CALD1 (Caldesmon 1) in Felis catus

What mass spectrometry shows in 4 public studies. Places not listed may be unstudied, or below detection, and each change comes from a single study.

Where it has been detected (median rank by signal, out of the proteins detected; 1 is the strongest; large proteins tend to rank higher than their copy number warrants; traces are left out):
- renal medulla	#220 of 2400 (1 study)
- renal cortex	#470 of 2600 (1 study)
- blood serum	#690 of 1600 (1 study)
- connective tissue	#1000 of 1800 (1 study)
- oocytes	#1900 of 3200 (1 study)